# Mus musculus Dihydropyrimidinase-related protein 5 (Dpysl5)

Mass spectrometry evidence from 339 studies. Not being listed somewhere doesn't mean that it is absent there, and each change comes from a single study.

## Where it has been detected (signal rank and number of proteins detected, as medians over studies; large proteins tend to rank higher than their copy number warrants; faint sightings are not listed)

mixed forebrain culture | no. 34 of 3300 (1 study)
cortico-hippocampal neurons | no. 37 of 3800 (1 study)
primary neurons | no. 47 of 5000 (2 studies, 23 to 71)
cortical neurons | no. 49 of 4900 (9 studies, middle half 36 to 67)
cortical neurons (Mus musculus with West Nile virus) | no. 55 of 4800 (1 study)
hippocampal neurons | no. 69 of 7300 (2 studies, 45 to 93)
cortical cultures (Mus musculus with Human alphaherpesvirus 1) | no. 59 of 4100 (1 study)
embryonic cerebral cortex | no. 76 of 6200 (2 studies, 63 to 89)
inhibitory forebrain neurons | no. 98 of 3800 (1 study)
olfactory bulb | no. 110 of 3600 (3 studies, 60 to 400)
cortical GFP-negative cells | no. 120 of 4700 (1 study)
cultured hippocampal neurons | no. 130 of 4400 (1 study)
neocortex | no. 180 of 5100 (1 study)
peripheral nerve | no. 140 of 2900 (1 study)
prefrontal cortex | no. 230 of 5600 (4 studies, 130 to 360)
thalamus | no. 230 of 5200 (2 studies, 220 to 250)
brainstem | no. 230 of 5000 (2 studies, 85 to 380)
embryo head | no. 300 of 7400 (1 study)
ventral tegmental area | no. 200 of 3200 (1 study)
midbrain | no. 260 of 5100 (1 study)
hypothalamus | no. 220 of 3600 (10 studies, middle half 120 to 250)
neural retina | no. 320 of 6200 (2 studies, 250 to 390)
striatum | no. 290 of 4700 (11 studies, middle half 240 to 340)
cerebral cortex | no. 290 of 4400 (16 studies, middle half 190 to 480)
hippocampus | no. 310 of 4100 (47 studies, middle half 230 to 570)
dorsal root ganglion | no. 440 of 7900 (3 studies, 340 to 660)
anterior presomitic mesoderm | no. 430 of 7500 (1 study)
sciatic nerve | no. 370 of 5500 (6 studies, 130 to 660)
cortical cultures | no. 260 of 2700 (2 studies, 72 to 450)
corpus callosum | no. 360 of 5100 (2 studies, 320 to 410)
cortex | no. 260 of 2500 (5 studies, 160 to 550)
spinal cord | no. 300 of 3300 (6 studies, 110 to 540)
brain | no. 360 of 4400 (47 studies, middle half 220 to 480)
medial forebrain bundle | no. 210 of 1500 (1 study)
hippocampal slice culture | no. 230 of 1800 (1 study)
somites | no. 490 of 7500 (1 study)
Purkinje cells | no. 300 of 2600 (1 study)
nucleus accumbens | no. 250 of 1700 (4 studies, 240 to 370)
medial prefrontal cortex | no. 310 of 2400 (1 study)
ventral mesencephalon | no. 250 of 1500 (1 study)
forebrain excitatory neurons | no. 460 of 4700 (1 study)
posterior presomitic mesoderm | no. 590 of 7400 (1 study)
frontal cortex | no. 450 of 4200 (3 studies, 320 to 750)
neural progenitor cells | no. 340 of 2400 (3 studies, 120 to 770)
cortical projection neurons | no. 280 of 1400 (1 study)
retinal progenitor cells | no. 500 of 4700 (1 study)
cone photoreceptors | no. 250 of 1100 (1 study)
NSC-34 cells | no. 620 of 6300 (1 study)
neuroblastoma tumor | no. 750 of 8200 (2 studies, 570 to 930)
caudate putamen | no. 320 of 1500 (1 study)
dentate gyrus | no. 530 of 3800 (2 studies, 380 to 680)
retina | no. 490 of 3100 (15 studies, middle half 330 to 650)
forebrain | no. 610 of 4700 (2 studies, 180 to 1000)
cerebellum | no. 540 of 3500 (12 studies, middle half 300 to 670)
head | no. 760 of 5800 (1 study)
circle of Willis | no. 820 of 4000 (1 study)
testis | no. 980 of 5500 (8 studies, middle half 780 to 1000)
dentate gyrus granule cell layer | no. 840 of 3700 (1 study)
motor cortex | no. 640 of 2100 (1 study)
embryo | no. 1100 of 5700 (1 study)
neural stem cells | no. 930 of 4000 (3 studies, 220 to 2000)
lens fiber cells | no. 790 of 2300 (1 study)
hippocampal CA pyramidal cell layer | no. 1000 of 3800 (1 study)
spinal cord stem cell cultures | no. 1200 of 4900 (1 study)
tail tendon | no. 840 of 2300 (1 study)
suprachiasmatic nucleus | no. 680 of 1500 (1 study)
cortical astrocytes | no. 1400 of 6500 (1 study)
lung fibroblasts | no. 1800 of 7100 (1 study)
colon | no. 2100 of 8200 (4 studies, 1700 to 5600)
lung tumor | no. 1900 of 5000 (2 studies, 430 to 3300)
ovary | no. 2200 of 6900 (2 studies, 800 to 3700)
gastruloids | no. 2000 of 5500 (1 study)
MutuDC cells | no. 2200 of 6400 (1 study)
brain endothelial cells | no. 2300 of 7200 (1 study)
Neuro-2a cells | no. 2000 of 5200 (2 studies, 1900 to 2000)
blood plasma | no. 1400 of 2400 (1 study)
lens | no. 1600 of 3100 (2 studies, 1200 to 2000)
MEF cells | no. 2100 of 5100 (1 study)
spinal cord neural stem cells | no. 2400 of 5400 (1 study)
large intestine | no. 2800 of 7300 (1 study)
spermatogonia | no. 2600 of 5900 (2 studies, 2300 to 2900)
N9 microglia | no. 2700 of 6300 (1 study)
spermatocytes | no. 2900 of 7000 (1 study)
fetal liver HSPCs | no. 2100 of 3800 (1 study)
thoracic aorta | no. 3100 of 7900 (1 study)
skeletal muscle | no. 2100 of 3700 (1 study)
pancreatic epithelial cells | no. 2700 of 5400 (1 study)
lung | no. 2900 of 6000 (14 studies, middle half 1800 to 3200)
MH22a cells | no. 3000 of 6300 (1 study)
astrocytes | no. 3100 of 6800 (2 studies, 3000 to 3300)
hippocampal graft (Homo sapiens with Mus musculus) | no. 3300 of 7600 (1 study)
quadriceps muscle | no. 2400 of 4000 (1 study)
round spermatids | no. 3000 of 6100 (2 studies, 2300 to 3700)
stomach | no. 3400 of 7700 (3 studies, 2600 to 4400)
microglia | no. 3100 of 6000 (3 studies, 2700 to 3800)
MIN6 cells | no. 3800 of 8300 (1 study)
CGR8 cells | no. 3300 of 6000 (1 study)
natural killer cells | no. 2900 of 4600 (1 study)
soleus muscle | no. 2800 of 4200 (1 study)
embryonic stem cells | no. 3600 of 6100 (9 studies, middle half 3000 to 4200)
right atrium | no. 3400 of 5500 (2 studies, 3200 to 3600)
subcutaneous adipose tissue | no. 4400 of 8700 (1 study)
blood progenitor cells | no. 4300 of 8300 (1 study)
subcutaneous white adipose tissue | no. 3800 of 6100 (3 studies, 3300 to 4000)
LM3 cells | no. 3700 of 5800 (1 study)
embryonic fibroblasts | no. 4600 of 8800 (1 study)
small intestine | no. 3800 of 6000 (2 studies, 3600 to 4000)
brown adipose tissue | no. 4500 of 7900 (1 study)
left atrium | no. 3700 of 5500 (1 study)
jejunum | no. 4500 of 7600 (2 studies, 3700 to 5200)
intestine | no. 4800 of 8000 (1 study)
pluripotent stem cells | no. 4700 of 7000 (1 study)
visceral adipose tissue | no. 5700 of 8700 (1 study)

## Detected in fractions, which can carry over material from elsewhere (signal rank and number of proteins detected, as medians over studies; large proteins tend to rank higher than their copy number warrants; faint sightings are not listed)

cortical neuron neurites, neurites | no. 19 of 4500 (1 study)
cortical neuron soma, soma | no. 32 of 5800 (1 study)
cortical neurons, axons | no. 34 of 1100 (1 study)
hippocampus, FACS-sorted mossy fiber synaptosomes | no. 77 of 2400 (1 study)
cortical cultures, culture medium (Mus musculus with Human alphaherpesvirus 1) | no. 130 of 2600 (1 study)
cortical cultures, culture medium | no. 130 of 2500 (1 study)
cerebellum, synaptic membranes | no. 140 of 3000 (1 study)
frontal cortex, synaptosomes | no. 150 of 3000 (1 study)
cerebral cortex, synaptosomes | no. 190 of 4800 (3 studies, 13 to 600)
cortical neurons, membranes | no. 120 of 1900 (1 study)
brain, synaptic vesicles | no. 170 of 3100 (1 study)
hippocampus, cytosol | no. 320 of 7800 (1 study)
brain and spinal cord, myelin | no. 270 of 4400 (1 study)
synaptosomes | no. 200 of 2300 (2 studies, 170 to 230)
inferior colliculus, synaptosome-enriched P2 fraction | no. 280 of 4700 (1 study)
cerebellar neurons, axons | no. 140 of 1100 (1 study)
brain, synaptoneurosomes | no. 290 of 4300 (1 study)
cerebral cortex, synaptic fraction | no. 200 of 1700 (1 study)
cerebral cortex, synaptoneurosomes | no. 380 of 5500 (2 studies, 220 to 540)
striatum, crude synaptosomes | no. 150 of 830 (1 study)
striatum, synaptic mitochondria | no. 170 of 1000 (1 study)
cerebral cortex, cytosol | no. 490 of 8200 (1 study)
prefrontal cortex, synaptic membranes | no. 300 of 3100 (1 study)
hippocampus, synaptic membranes | no. 320 of 2900 (1 study)
striatum, synaptic membranes | no. 330 of 2700 (2 studies)
hippocampus, synaptosomes | no. 510 of 4800 (5 studies, 190 to 910)
hippocampus, soluble fraction | no. 290 of 1500 (1 study)
striatum, synaptosomes | no. 710 of 7800 (1 study)
brain, mitochondria | no. 470 of 2700 (2 studies, 410 to 530)
retina, membranes | no. 620 of 4200 (1 study)
spinal cord, insoluble fraction | no. 610 of 3800 (1 study)
striatum synaptosomes, synaptosomes | no. 520 of 2500 (1 study)
brain, extracellular vesicles | no. 500 of 2100 (1 study)
brain, synaptosomes | no. 460 of 1800 (1 study)
brain, membranes | no. 680 of 3700 (4 studies, 150 to 1000)
astrocytes, culture medium | no. 710 of 3400 (1 study)
retina outer nuclear layer, outer nuclear layer | no. 680 of 3200 (1 study)
hippocampus, P2 membrane fraction | no. 680 of 2900 (1 study)
SCLC cells, extracellular vesicles | no. 630 of 2300 (1 study)
embryonic stem cells, chromatin | no. 2100 of 7900 (1 study)

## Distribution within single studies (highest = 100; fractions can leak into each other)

brain 100, kidney 11, liver 10
brain 100, liver 17, kidney 15
brain 100, lung 23, large intestine 10, stomach 8, down to gonadal adipose tissue 3
sciatic nerve 100, dorsal spinal cord 66, dorsal root ganglion 44, paw skin 3
fractions of neural stem cells: cytosol 100, whole 75, nucleus 22
striatum 100, tectum 86, olfactory bulb 76, septum 76, down to cerebellum 37

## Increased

neonatal vs normal-hearing adult — cochleae of male BALB/c mice vs cochleae of adult male BALB/c mice — 2.2× (n=3)
day 3 vs day 0 of reprogramming, wild-type — mouse embryonic fibroblasts and early iPSC colonies during reprogramming with Yamanaka factors — quantified only in WT day 3 (n=3)
72 h of epiblast-like cell induction vs untreated — mouse embryonic stem cells (E14TG2a) differentiated towards epiblast-like cells — 7.3× (n=4)
serum/LIF steady state vs 2iL ground state — mouse E14Tg2a embryonic stem cells — quantified only in SL steady state (n=3)
2iL to serum/LIF for 7 days vs 2iL — mouse E14Tg2a embryonic stem cells — quantified only in SL day 7 (n=3)
epiblast-like cells (48 h differentiation) vs naive embryonic stem cells, both wild type — epiblast-like cells differentiated for 48 h from mouse J1 embryonic stem cells vs naive mouse J1 embryonic stem cells cultured in 2i/LIF — 1.9× (n=3)
72 h vs 0 h — mouse embryonic stem cell-derived gastruloids — 1.8× (n=3)
96 h vs 0 h — mouse embryonic stem cell-derived gastruloids — 3.4× (n=3)
120 h vs 0 h — mouse embryonic stem cell-derived gastruloids — 4.1× (n=3)
450 mOsm/l medium vs 350 mOsm/l control, both at 37 °C — quiescent primary lung fibroblasts from mice, grown to confluence in culture — 1.4× (n=2)
Ndufs4 knockout vs non-targeting control — allograft tumors of mouse melanoma cells grown in C57BL/6 mice — 1.8× (n=4)
tirapazamine-resistant subline (kept in 5 µM tirapazamine) vs parental line — mouse MH22a hepatoma cells — 1.6× (n=3)
E15.5 vs E14 — neocortex lysate of CD-1 mice — 2.8× (n=3)
P0 vs E17 — neocortex lysate of CD-1 mice — 1.6× (n=3)
E17 vs E15.5 — polysome fraction from neocortex of CD-1 mice — 1.7× (n=3)
14-week-old vs 4-week-old females — sciatic nerve of C57BL/6J mice — 1.6× (n=3)
CAG-TFAM overexpression vs control — skeletal muscle of C57BL/6N mice — 2.6× (n=4)
NHWD870 (4 mg/kg, 3 weeks) vs untreated — testis of six-week-old male C57 mice — 1.4× (n=3)

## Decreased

GATA-2 -77 enhancer mutant vs wild type — FACS-sorted blood progenitor cells from mice — 7.1× (n=3)
aged vs postnatal day 25 — brain of mice — 6.9× (n=3)
4 weeks vs 1 week of age — brain of C57BL/6J mice — 2.5× (n=9)
3 months vs 1 month old, wild type — crude synaptic vesicle fraction from brains of mice — 2.2× (n=3)
10 months vs 1 month old, wild type — crude synaptic vesicle fraction from brains of mice — 3× (n=3)
7-nitroindazole vs untreated, in Cntnap2 knockout — cerebral cortex of 6-week-old male mice — 2× (n=4)
CYLD-deficient vs wild-type, day 3 of reprogramming — mouse embryonic fibroblasts and early iPSC colonies during reprogramming with Yamanaka factors — 4.6× (n=3)
CYLD-deficient vs wild-type, day 4 of reprogramming — mouse embryonic fibroblasts and early iPSC colonies during reprogramming with Yamanaka factors — 4.1× (n=3)
24 h of epiblast-like cell induction vs untreated — mouse embryonic stem cells (E14TG2a) differentiated towards epiblast-like cells — 1.8× (n=4)
4 weeks vs 1 week of age — kidney of C57BL/6J mice — quantified only in 1 week (n=10)
bleomycin-induced fibrosis at day 28 vs healthy day 0 — lung tissue of mice — 2.4× (n=4)
osmotic stress (sucrose 450 mosm/L, 24 h) vs control medium, both mock transfected — mouse embryonic fibroblast (MEF) cells — 2.8× (n=5)
osmotic stress (sucrose 450 mosm/L, 24 h) vs control medium, both Bpgm knockdown — mouse embryonic fibroblast (MEF) cells — 3.8× (n=5)
Mettl9 knockout vs wild type — neural stem cells differentiated in culture from mouse E14 embryonic stem cells — 1.5× (n=3)
zygotene vs leptotene spermatocytes — sorted male germ cells from mouse testis — 1.9× (n=3)
glutamatergic neuron-specific Fbxo7 knockout vs wild type — synaptic membrane fraction from striatum of mice — 2× (n=3)

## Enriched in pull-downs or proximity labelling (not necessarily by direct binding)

PKA phospho-substrate antibody pull-down vs IgG control — anti-PKA phospho-substrate (RRXS/T) pull-downs from wild-type mouse brain — 2.1× (n=4)
Camk2a-TurboID neuron pull-down vs no-TurboID control pull-down — streptavidin pull-downs from cortex of adult mice — 15× (n=3)
Myc-BirA*-TRIM9 deltaRING pull-down vs Myc-BirA* alone — streptavidin pull-downs of biotinylated proteins from cultured mouse embryonic cortical neurons — 2× (n=2)
alpha-adducin pull-down vs control IgG — co-immunoprecipitates from cultured mouse hippocampal neurons (DIV 20) — quantified only in adducin bait (n=2)
B2 SINE 5' fragment RNA pull-down vs biotin-only pull-down — sciatic nerve axoplasm of mice, pulled down with biotinylated RNA — 3.2× (n=3)

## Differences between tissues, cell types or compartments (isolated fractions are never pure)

pericentric heterochromatin vs whole nuclei, brain — Mus musculus brain — quantified only in brain nuclei (n=3)
brain capillary fraction vs whole brain lysate — Mus musculus — 11× lower (n=4)
isolated brain endothelial cells vs full brain tissue — Mus musculus — 1300× lower (n=4)
cerebellum vs hippocampus, males — Mus musculus synaptic membranes — 1.6× higher (n=4)
GFP-positive interneurons vs GFP-negative cells, both from sham mice — Mus musculus — 10× higher (n=6)
BFP-positive vs reporter-negative cells — FACS-sorted cells from mouse embryonic stem cell-derived gastruloids — 14× lower (n=3)
kidney vs brain — Mus musculus — 9.4× lower (n=2)
kidney vs brain — Mus musculus — 6.9× lower (n=2)
liver vs brain — Mus musculus — 10× lower (n=2)
liver vs brain — Mus musculus — 6.1× lower (n=2)
lung vs liver, ZT7 — Mus musculus nuclear extract — quantified only in Lung ZT7 (n=3)
nucleus vs whole cell input — mouse neural stem cells — 3.1× lower (n=4)
nucleus vs cytosol — mouse neural stem cells — 4.4× lower (n=4)
outer nuclear layer vs photoreceptor segments, in control mice — Mus musculus — 3.9× higher (n=6)

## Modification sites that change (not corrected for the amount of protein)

S532 phosphorylation (Q9EQF6): P301S (PS19) tauopathy model vs wild type — brain (anterior left hemisphere) of mice — 2.2× higher (n=4)
S532 phosphorylation (Q9EQF6): TrkC D240A;D242A knock-in vs wild type — cortex of 4-6 week-old mice — 1.9× lower (n=4)
S534 phosphorylation (Q9EQF6): P301S (PS19) tauopathy model vs wild type — brain (anterior left hemisphere) of mice — 1.8× higher (n=4)
S534 phosphorylation (Q9EQF6): K3 tauopathy model vs wild type, both vehicle-treated — left brain hemisphere (without cerebellum) of male mice — 1.3× higher (n=4)
S536 phosphorylation (Q9EQF6): P301S (PS19) tauopathy model vs wild type — brain (anterior left hemisphere) of mice — 2× higher (n=4)
S538 phosphorylation (Q9EQF6): P301S (PS19) tauopathy model vs wild type — brain (anterior left hemisphere) of mice — 2× higher (n=4)
S538 phosphorylation (Q9EQF6): K3 tauopathy model vs wild type, both vehicle-treated — left brain hemisphere (without cerebellum) of male mice — 1.5× higher (n=4)
S561 phosphorylation (Q9EQF6): pilocarpine-induced status epilepticus vs mock treatment, both 4 h after, diazepam given to both — hippocampus of adult male C57BL/6N mice — 1.7× lower (n=4)
T509 phosphorylation (Q9EQF6): K3 tauopathy model vs wild type, both vehicle-treated — left brain hemisphere (without cerebellum) of male mice — 1.4× higher (n=4)
T509 and/or T514 phosphorylation (Q9EQF6): P301S (PS19) tauopathy model vs wild type — brain (anterior left hemisphere) of mice — 2.2× higher (n=4)
T514 phosphorylation (Q9EQF6): K3 tauopathy model vs wild type, both vehicle-treated — left brain hemisphere (without cerebellum) of male mice — 1.4× higher (n=4)